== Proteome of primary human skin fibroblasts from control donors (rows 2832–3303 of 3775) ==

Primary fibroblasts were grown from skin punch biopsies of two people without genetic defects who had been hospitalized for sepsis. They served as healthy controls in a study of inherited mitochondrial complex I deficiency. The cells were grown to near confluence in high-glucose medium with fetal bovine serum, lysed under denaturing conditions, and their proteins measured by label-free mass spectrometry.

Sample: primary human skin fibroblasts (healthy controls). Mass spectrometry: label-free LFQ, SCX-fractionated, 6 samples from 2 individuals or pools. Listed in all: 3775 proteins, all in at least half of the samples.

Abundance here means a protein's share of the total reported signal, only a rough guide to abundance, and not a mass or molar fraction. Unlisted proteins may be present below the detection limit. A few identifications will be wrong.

2832. KIF11: 10 ppm
2833. ATF7IP: 10 ppm, seen in 5 of 6
2834. FDFT1: 10 ppm, seen in 5 of 6
2835. UBR7: 10 ppm
2836. TM9SF2: 10 ppm
2837. TRAFD1: 10 ppm, seen in 5 of 6
2838. SQOR: 10 ppm
2839. GSDME: 10 ppm
2840. TOR1A: 9.9 ppm, seen in 5 of 6
2841. UTP15: 9.9 ppm
2842. DIMT1: 9.9 ppm
2843. RNASEH2A: 9.9 ppm
2844. WDR46: 9.9 ppm
2845. SMURF2: 9.9 ppm
2846. NDUFA12: 9.9 ppm, seen in 5 of 6
2847. CASP4: 9.8 ppm
2848. NUP107: 9.8 ppm, seen in 4 of 6
2849. ERCC6L: 9.8 ppm, seen in 5 of 6
2850. PPIL4: 9.8 ppm
2851. CCND1: 9.8 ppm, seen in 5 of 6
2852. SNAPIN: 9.8 ppm
2853. PCCA: 9.8 ppm
2854. THOC1: 9.8 ppm
2855. RRP8: 9.8 ppm
2856. ALAD: 9.8 ppm, seen in 5 of 6
2857. NUB1: 9.8 ppm
2858. BECN1: 9.7 ppm
2859. RBM7: 9.7 ppm
2860. MRPS21: 9.7 ppm, seen in 5 of 6
2861. PSME4: 9.7 ppm
2862. PLK1: 9.7 ppm
2863. FNTB: 9.7 ppm
2864. NMD3: 9.7 ppm, seen in 5 of 6
2865. DHRS1: 9.7 ppm
2866. POGZ: 9.7 ppm
2867. BRD2: 9.7 ppm
2868. REEP3: 9.7 ppm, seen in 5 of 6
2869. GNPDA2: 9.6 ppm, seen in 4 of 6
2870. ITGA4: 9.6 ppm
2871. LRCH3: 9.6 ppm
2872. GRAMD2B: 9.6 ppm
2873. RHEB: 9.6 ppm, seen in 5 of 6
2874. CREBBP: 9.6 ppm, seen in 5 of 6
2875. SMAP2: 9.6 ppm
2876. METTL13: 9.6 ppm
2877. NCOR2: 9.6 ppm
2878. OXR1: 9.5 ppm
2879. SBF1: 9.5 ppm
2880. CUX1: 9.5 ppm
2881. MARCKSL1: 9.5 ppm
2882. SPPL2A: 9.5 ppm, seen in 4 of 6
2883. MICAL1: 9.5 ppm
2884. CUL4A: 9.4 ppm, seen in 5 of 6
2885. UBAP1: 9.4 ppm
2886. HMMR: 9.4 ppm
2887. DDX54: 9.4 ppm
2888. DKK2: 9.4 ppm, seen in 3 of 6
2889. INPPL1: 9.4 ppm
2890. RELA: 9.4 ppm, seen in 5 of 6
2891. ITSN2: 9.4 ppm
2892. DDI2: 9.3 ppm, seen in 5 of 6
2893. IGFBP6: 9.3 ppm, seen in 4 of 6
2894. DNAJC1: 9.3 ppm, seen in 4 of 6
2895. CUL5: 9.3 ppm, seen in 5 of 6
2896. PPP6R3: 9.3 ppm
2897. NDUFA2: 9.3 ppm
2898. COMMD4: 9.3 ppm
2899. SACM1L: 9.2 ppm
2900. VPS13C: 9.2 ppm
2901. ADGRL2: 9.2 ppm, seen in 5 of 6
2902. SPDL1: 9.2 ppm
2903. ARL6IP4: 9.2 ppm
2904. CERT1: 9.2 ppm
2905. GJA1: 9.2 ppm
2906. TBK1: 9.1 ppm
2907. DGLUCY: 9.1 ppm
2908. VPS35L: 9.1 ppm, seen in 5 of 6
2909. ACBD5: 9.1 ppm
2910. EXOC5: 9.1 ppm
2911. TXNRD2: 9.1 ppm
2912. TSC2: 9.1 ppm, seen in 5 of 6
2913. NECTIN3: 9.1 ppm, seen in 4 of 6
2914. WAC: 9.1 ppm
2915. PTGES2: 9.1 ppm
2916. AKAP8L: 9.1 ppm, seen in 5 of 6
2917. CAV2: 9.1 ppm, seen in 3 of 6
2918. KIF3A: 9.1 ppm, seen in 4 of 6
2919. AAMP: 9.1 ppm
2920. ZFP36L2: 9.1 ppm
2921. DIP2B: 9.1 ppm
2922. CPQ: 9 ppm
2923. SMARCB1: 9 ppm
2924. SHFL: 9 ppm, seen in 5 of 6
2925. CCNB1: 9 ppm, seen in 5 of 6
2926. SLC25A4: 9 ppm
2927. FBN2: 9 ppm
2928. MVK: 9 ppm, seen in 5 of 6
2929. RRP12: 9 ppm
2930. TBL3: 9 ppm
2931. PTPN13: 9 ppm, seen in 5 of 6
2932. VRK1: 9 ppm
2933. NT5C3A: 9 ppm
2934. PQBP1: 9 ppm, seen in 3 of 6
2935. REPS1: 9 ppm
2936. EEFSEC: 9 ppm
2937. NSRP1: 9 ppm, seen in 5 of 6
2938. ATAD2: 8.9 ppm
2939. LTN1: 8.9 ppm, seen in 5 of 6
2940. MOCS3: 8.9 ppm
2941. RIOK2: 8.9 ppm
2942. DHPS: 8.9 ppm
2943. NBAS: 8.9 ppm
2944. MAP7D3: 8.9 ppm
2945. THUMPD3: 8.9 ppm
2946. PEX19/DCAF8: 8.9 ppm
2947. EIF2B1: 8.8 ppm
2948. DNAJB12: 8.8 ppm
2949. RFC1: 8.8 ppm
2950. MCCC1: 8.8 ppm
2951. FUT11: 8.8 ppm
2952. XRCC4: 8.8 ppm, seen in 5 of 6
2953. UPF3B: 8.8 ppm
2954. VAC14: 8.8 ppm
2955. SSU72: 8.8 ppm, seen in 5 of 6
2956. ENPP1: 8.8 ppm
2957. IKBKB: 8.8 ppm, seen in 5 of 6
2958. CST3: 8.7 ppm
2959. MAP3K7: 8.7 ppm
2960. MED15: 8.7 ppm
2961. UQCC2: 8.7 ppm
2962. PTBP3: 8.7 ppm
2963. NELFB: 8.7 ppm, seen in 4 of 6
2964. DHX57: 8.7 ppm, seen in 5 of 6
2965. DNAJC2: 8.7 ppm
2966. IMPACT: 8.7 ppm
2967. DVL2: 8.7 ppm
2968. L3HYPDH: 8.7 ppm
2969. BCL9L: 8.7 ppm
2970. ZMYND8: 8.7 ppm
2971. TBC1D5: 8.7 ppm, seen in 5 of 6
2972. NCBP3: 8.7 ppm
2973. TST: 8.7 ppm
2974. SORD: 8.6 ppm
2975. MCU: 8.6 ppm, seen in 5 of 6
2976. ASDURF: 8.6 ppm
2977. ELAC2: 8.6 ppm
2978. TBC1D10B: 8.6 ppm, seen in 5 of 6
2979. BLMH: 8.6 ppm
2980. EXOC8: 8.6 ppm, seen in 5 of 6
2981. PPP1CC: 8.5 ppm, seen in 4 of 6
2982. POLR1F: 8.5 ppm
2983. NAT10: 8.5 ppm
2984. LOXL1: 8.5 ppm, seen in 3 of 6
2985. LYRM7: 8.5 ppm
2986. NAA35: 8.5 ppm
2987. NT5DC1: 8.5 ppm
2988. MRPS5: 8.5 ppm
2989. LZIC: 8.5 ppm, seen in 4 of 6
2990. NDUFB8: 8.5 ppm
2991. IPO4: 8.4 ppm
2992. CASK: 8.4 ppm
2993. MIA2: 8.4 ppm
2994. FRYL: 8.4 ppm
2995. AFG2A: 8.4 ppm
2996. ADM: 8.4 ppm, seen in 5 of 6
2997. PCK2: 8.4 ppm
2998. MEIS1/MEIS3P1/MEIS3/…: 8.4 ppm
2999. SUN1: 8.4 ppm, seen in 5 of 6
3000. CREB1: 8.4 ppm
3001. CDCA8: 8.4 ppm
3002. BRIX1: 8.4 ppm
3003. TP53RK: 8.3 ppm
3004. KDM3B: 8.3 ppm, seen in 5 of 6
3005. NAA25: 8.3 ppm
3006. PSMG1: 8.3 ppm
3007. SYNE3: 8.3 ppm, seen in 4 of 6
3008. ASAH1: 8.3 ppm, seen in 5 of 6
3009. SGCE: 8.3 ppm
3010. NKTR: 8.3 ppm, seen in 5 of 6
3011. COG4: 8.2 ppm, seen in 5 of 6
3012. RABGGTB: 8.2 ppm, seen in 3 of 6
3013. CD2BP2: 8.2 ppm
3014. ZCCHC24: 8.2 ppm, seen in 5 of 6
3015. NCBP1: 8.2 ppm, seen in 5 of 6
3016. NFASC: 8.2 ppm
3017. ACTR1B: 8.1 ppm, seen in 5 of 6
3018. GFRA1: 8.1 ppm, seen in 3 of 6
3019. PUS7: 8.1 ppm
3020. EIF1AD: 8.1 ppm, seen in 5 of 6
3021. NUDT2: 8.1 ppm, seen in 3 of 6
3022. YTHDF1: 8.1 ppm
3023. MVB12A: 8.1 ppm, seen in 5 of 6
3024. ELP1: 8.1 ppm
3025. MZT2B/MZT2A: 8.1 ppm
3026. CIP2A: 8 ppm
3027. HTRA2: 8 ppm
3028. CEP43: 8 ppm, seen in 5 of 6
3029. COPS7B: 8 ppm
3030. TRIM2: 8 ppm
3031. STRIP1: 8 ppm
3032. HTRA3: 8 ppm, seen in 3 of 6
3033. CBL: 8 ppm
3034. LUC7L: 8 ppm
3035. LSM7: 7.9 ppm, seen in 5 of 6
3036. EMC2: 7.9 ppm
3037. ERCC5: 7.9 ppm
3038. LEO1: 7.9 ppm
3039. FNBP1L: 7.9 ppm, seen in 4 of 6
3040. DDX27: 7.9 ppm
3041. TTC28: 7.9 ppm
3042. ITPRID2: 7.9 ppm
3043. TNS2: 7.9 ppm
3044. NOP16: 7.8 ppm
3045. EIF2B5: 7.8 ppm
3046. PRC1: 7.8 ppm
3047. HEMK2: 7.8 ppm
3048. NEDD1: 7.8 ppm
3049. DCUN1D1: 7.8 ppm, seen in 5 of 6
3050. ANGPTL4: 7.8 ppm, seen in 5 of 6
3051. MRTFB: 7.8 ppm
3052. RBM22: 7.8 ppm
3053. PTGS2: 7.8 ppm, seen in 3 of 6
3054. NOL9: 7.8 ppm, seen in 4 of 6
3055. RNF126: 7.8 ppm, seen in 5 of 6
3056. SGSH: 7.8 ppm
3057. IL6ST: 7.7 ppm, seen in 5 of 6
3058. IFIT3: 7.7 ppm
3059. MMAB: 7.7 ppm, seen in 5 of 6
3060. KRAS: 7.7 ppm, seen in 4 of 6
3061. CUSTOS: 7.7 ppm
3062. KALRN: 7.7 ppm, seen in 5 of 6
3063. PIK3C3: 7.7 ppm
3064. LARP6: 7.7 ppm
3065. EHMT1: 7.7 ppm
3066. FDX2: 7.7 ppm, seen in 4 of 6
3067. PURB: 7.7 ppm
3068. DES: 7.6 ppm, seen in 4 of 6
3069. PTPN1: 7.6 ppm, seen in 5 of 6
3070. RNF14: 7.6 ppm, seen in 4 of 6
3071. INA: 7.6 ppm
3072. XPO5: 7.6 ppm
3073. ARHGAP21: 7.6 ppm
3074. UBR1: 7.6 ppm
3075. DNMBP: 7.6 ppm
3076. THOC2: 7.6 ppm
3077. CFAP36: 7.6 ppm, seen in 5 of 6
3078. ZFYVE16: 7.5 ppm
3079. SNRPB2: 7.5 ppm
3080. UBE2H: 7.5 ppm, seen in 3 of 6
3081. CCDC25: 7.5 ppm, seen in 4 of 6
3082. TAF6: 7.5 ppm
3083. CTIF: 7.4 ppm
3084. HAT1: 7.4 ppm
3085. MBOAT7: 7.4 ppm, seen in 5 of 6
3086. DRG2: 7.4 ppm
3087. PNO1: 7.4 ppm
3088. NUP133: 7.4 ppm
3089. RBPJ: 7.4 ppm
3090. CHMP7: 7.3 ppm
3091. NEDD4: 7.3 ppm, seen in 5 of 6
3092. DENND10: 7.3 ppm
3093. BPTF: 7.3 ppm
3094. NOP14: 7.3 ppm
3095. SNX27: 7.3 ppm
3096. RBBP6: 7.3 ppm
3097. PREPL: 7.3 ppm
3098. DHRS4: 7.3 ppm, seen in 5 of 6
3099. DCBLD2: 7.3 ppm, seen in 5 of 6
3100. RABL6: 7.3 ppm, seen in 5 of 6
3101. TPPP3: 7.3 ppm, seen in 4 of 6
3102. ELF1: 7.3 ppm
3103. MRI1: 7.3 ppm
3104. NHERF2: 7.3 ppm, seen in 4 of 6
3105. WDR70: 7.2 ppm
3106. DTX3L: 7.2 ppm
3107. BIRC6: 7.2 ppm
3108. POLDIP2: 7.2 ppm
3109. AFTPH: 7.2 ppm, seen in 5 of 6
3110. ZNF800: 7.2 ppm, seen in 5 of 6
3111. MT-ATP8: 7.2 ppm, seen in 4 of 6
3112. PUS1: 7.2 ppm
3113. AGA: 7.1 ppm, seen in 3 of 6
3114. CTR9: 7.1 ppm
3115. NUDT15: 7.1 ppm
3116. SNX8: 7.1 ppm
3117. TIMM8B: 7.1 ppm
3118. LIMD1: 7.1 ppm
3119. AXL: 7.1 ppm, seen in 5 of 6
3120. FARP2: 7.1 ppm
3121. TASOR2: 7.1 ppm
3122. PRIM2: 7.1 ppm, seen in 5 of 6
3123. CAMK1: 7.1 ppm
3124. ATP1B1: 7.1 ppm
3125. ITCH: 7.1 ppm, seen in 5 of 6
3126. SAMD4B: 7 ppm, seen in 5 of 6
3127. CDC27: 7 ppm
3128. CHID1: 7 ppm, seen in 4 of 6
3129. GADD45GIP1: 7 ppm, seen in 5 of 6
3130. BABAM2: 7 ppm, seen in 5 of 6
3131. DCAF7: 7 ppm
3132. EXOG: 7 ppm
3133. MRPS9: 7 ppm
3134. ARID5B: 7 ppm
3135. EPHA2: 7 ppm
3136. LHPP: 7 ppm, seen in 5 of 6
3137. CGGBP1: 6.9 ppm, seen in 4 of 6
3138. METTL26: 6.9 ppm
3139. NFX1: 6.9 ppm
3140. NDUFB3: 6.9 ppm
3141. PAM: 6.9 ppm, seen in 4 of 6
3142. SYNRG: 6.9 ppm
3143. CHRAC1: 6.9 ppm
3144. TRAPPC2L: 6.9 ppm, seen in 5 of 6
3145. GPR107: 6.9 ppm, seen in 4 of 6
3146. CRYBG3: 6.9 ppm
3147. UTP20: 6.9 ppm, seen in 4 of 6
3148. PTPRS: 6.8 ppm, seen in 3 of 6
3149. PPP2R1B: 6.8 ppm, seen in 4 of 6
3150. FADS2: 6.8 ppm, seen in 5 of 6
3151. TUBA4A: 6.8 ppm
3152. PRR14L: 6.8 ppm, seen in 3 of 6
3153. USP25: 6.8 ppm
3154. RGMB: 6.8 ppm
3155. PPP2R5E: 6.8 ppm, seen in 4 of 6
3156. CCZ1/CCZ1B: 6.8 ppm, seen in 5 of 6
3157. GNE: 6.8 ppm, seen in 5 of 6
3158. ASMTL: 6.7 ppm, seen in 5 of 6
3159. LNPEP: 6.7 ppm, seen in 5 of 6
3160. STK38: 6.7 ppm
3161. AFG3L2: 6.7 ppm
3162. REXO4: 6.7 ppm, seen in 5 of 6
3163. TAGLN3: 6.7 ppm, seen in 3 of 6
3164. RB1CC1: 6.6 ppm
3165. PSMG3: 6.6 ppm
3166. PPP3CB: 6.6 ppm
3167. SAP30BP: 6.6 ppm
3168. GABPA: 6.6 ppm, seen in 5 of 6
3169. FOSL1: 6.6 ppm, seen in 4 of 6
3170. CDA: 6.6 ppm
3171. ZCRB1: 6.6 ppm
3172. TXNIP: 6.6 ppm, seen in 3 of 6
3173. EPB41L1: 6.6 ppm, seen in 5 of 6
3174. ZFYVE19: 6.6 ppm, seen in 4 of 6
3175. EEF2K: 6.6 ppm
3176. PRPS2: 6.6 ppm, seen in 4 of 6
3177. DCP1A: 6.6 ppm, seen in 4 of 6
3178. ANKRD28: 6.6 ppm, seen in 4 of 6
3179. AKAP17A: 6.5 ppm, seen in 5 of 6
3180. POMP: 6.5 ppm
3181. MAPKAPK3: 6.5 ppm, seen in 5 of 6
3182. RBM5: 6.5 ppm
3183. TRMT6: 6.5 ppm
3184. TRIM16: 6.5 ppm, seen in 5 of 6
3185. PIK3R1: 6.5 ppm
3186. RAP2B: 6.5 ppm, seen in 5 of 6
3187. AKT1: 6.5 ppm, seen in 4 of 6
3188. MTR: 6.5 ppm
3189. GTF3C5: 6.5 ppm
3190. COA7: 6.5 ppm, seen in 4 of 6
3191. PJA2: 6.5 ppm
3192. ACOX1: 6.5 ppm
3193. TBC1D9B: 6.4 ppm
3194. GAK: 6.4 ppm
3195. BCR: 6.4 ppm, seen in 3 of 6
3196. FKBP5: 6.4 ppm
3197. FXN: 6.4 ppm
3198. NOLC1: 6.4 ppm, seen in 4 of 6
3199. SCYL2: 6.4 ppm
3200. CPSF4: 6.4 ppm
3201. UPF3A: 6.4 ppm
3202. ABHD10: 6.3 ppm
3203. RPRD2: 6.3 ppm, seen in 4 of 6
3204. HS1BP3: 6.3 ppm
3205. SLC30A1: 6.3 ppm, seen in 4 of 6
3206. POLR2C: 6.3 ppm, seen in 5 of 6
3207. MINPP1: 6.3 ppm
3208. STIM2: 6.3 ppm, seen in 4 of 6
3209. ANKHD1: 6.3 ppm
3210. UNK: 6.3 ppm
3211. GPSM2: 6.3 ppm, seen in 5 of 6
3212. ME2: 6.3 ppm, seen in 4 of 6
3213. PELP1: 6.2 ppm, seen in 5 of 6
3214. DDX47: 6.2 ppm, seen in 5 of 6
3215. DDX56: 6.2 ppm
3216. LRCH4: 6.2 ppm, seen in 5 of 6
3217. IRAK4: 6.2 ppm
3218. GMPPB: 6.2 ppm
3219. ADAMTS4: 6.2 ppm, seen in 4 of 6
3220. NFAT5: 6.2 ppm, seen in 5 of 6
3221. MRPL14: 6.2 ppm
3222. CDK12: 6.2 ppm, seen in 5 of 6
3223. ZFPL1: 6.2 ppm, seen in 4 of 6
3224. SECISBP2L: 6.2 ppm
3225. BRD7: 6.2 ppm, seen in 5 of 6
3226. PPIL2: 6.2 ppm, seen in 5 of 6
3227. KTI12: 6.1 ppm
3228. CPZ: 6.1 ppm, seen in 3 of 6
3229. COPRS: 6.1 ppm, seen in 5 of 6
3230. PANK4: 6.1 ppm
3231. AFF4: 6.1 ppm, seen in 5 of 6
3232. ATG16L1: 6.1 ppm, seen in 5 of 6
3233. SUPV3L1: 6.1 ppm
3234. HDAC7: 6.1 ppm, seen in 5 of 6
3235. LAS1L: 6.1 ppm
3236. RBM27: 6.1 ppm, seen in 5 of 6
3237. ARB2A: 6.1 ppm
3238. GPSM1: 6.1 ppm
3239. THTPA: 6.1 ppm
3240. PLCG1: 6 ppm
3241. NDUFA6: 6 ppm, seen in 4 of 6
3242. IQSEC1: 6 ppm
3243. DNAJC21: 6 ppm, seen in 4 of 6
3244. REEP5: 6 ppm, seen in 4 of 6
3245. MNAT1: 6 ppm, seen in 5 of 6
3246. PLEKHA5: 6 ppm
3247. MARK3: 6 ppm, seen in 5 of 6
3248. MTSS2: 5.9 ppm
3249. ARHGAP10: 5.9 ppm, seen in 4 of 6
3250. RUFY2: 5.9 ppm, seen in 5 of 6
3251. CCDC22: 5.9 ppm
3252. LYRM4: 5.9 ppm, seen in 5 of 6
3253. SMYD5: 5.9 ppm, seen in 5 of 6
3254. EML1: 5.9 ppm
3255. NIP7: 5.9 ppm, seen in 3 of 6
3256. MRPL37: 5.9 ppm, seen in 5 of 6
3257. MASP1: 5.9 ppm, seen in 5 of 6
3258. STXBP6: 5.9 ppm, seen in 5 of 6
3259. USP39: 5.9 ppm, seen in 4 of 6
3260. PRNP: 5.9 ppm, seen in 5 of 6
3261. PPIP5K2: 5.9 ppm
3262. INPP1: 5.9 ppm
3263. ZEB1: 5.8 ppm, seen in 5 of 6
3264. ZNF598: 5.8 ppm, seen in 4 of 6
3265. TRIM32: 5.8 ppm
3266. PIK3R4: 5.8 ppm
3267. STK26: 5.8 ppm, seen in 3 of 6
3268. TCP11L1: 5.8 ppm
3269. VIPAS39: 5.8 ppm, seen in 5 of 6
3270. VWA8: 5.8 ppm
3271. NIPBL: 5.8 ppm, seen in 5 of 6
3272. KRT9: 5.8 ppm, seen in 4 of 6
3273. USP4: 5.8 ppm
3274. GAPVD1: 5.7 ppm, seen in 4 of 6
3275. RRM2B: 5.7 ppm, seen in 5 of 6
3276. MORF4L1: 5.7 ppm
3277. MRPL44: 5.7 ppm
3278. ANKMY2: 5.7 ppm, seen in 4 of 6
3279. ATRX: 5.7 ppm, seen in 5 of 6
3280. CCDC134: 5.7 ppm, seen in 5 of 6
3281. GALNT1: 5.7 ppm
3282. CDC42BPA: 5.7 ppm, seen in 5 of 6
3283. SLC44A2: 5.7 ppm, seen in 4 of 6
3284. CUL1: 5.6 ppm, seen in 5 of 6
3285. ITGA7: 5.6 ppm, seen in 3 of 6
3286. ZFAND1: 5.6 ppm
3287. JUNB: 5.6 ppm, seen in 3 of 6
3288. GPC4: 5.6 ppm, seen in 4 of 6
3289. NDUFB6: 5.6 ppm
3290. EIF4ENIF1: 5.6 ppm, seen in 4 of 6
3291. TBCD: 5.6 ppm, seen in 3 of 6
3292. NACAD: 5.6 ppm
3293. CPD: 5.6 ppm
3294. ATP2C1: 5.5 ppm
3295. MID1: 5.5 ppm, seen in 4 of 6
3296. PRKAG1: 5.5 ppm, seen in 4 of 6
3297. MSH3: 5.5 ppm, seen in 3 of 6
3298. MRPL28: 5.5 ppm, seen in 4 of 6
3299. AFDN: 5.5 ppm
3300. STXBP5: 5.5 ppm, seen in 4 of 6
3301. STAU2: 5.5 ppm
3302. RNF7: 5.5 ppm, seen in 4 of 6
3303. PKD2: 5.5 ppm